Title: Chlorocebus sabaeus Chromobox 1 (CBX1)

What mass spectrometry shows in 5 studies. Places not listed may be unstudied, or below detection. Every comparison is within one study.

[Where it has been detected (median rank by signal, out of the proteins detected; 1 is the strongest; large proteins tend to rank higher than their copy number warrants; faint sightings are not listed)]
- Vero E6 cells — rank 1100 of 5100 (2 studies, 980 to 1200)
- Vero E6 cells (Chlorocebus sabaeus with Severe acute respiratory syndrome coronavirus 2) — rank 1000 of 4300 (4 studies, 390 to 1400)
- COS-7 cells — rank 1500 of 7900 (1 study)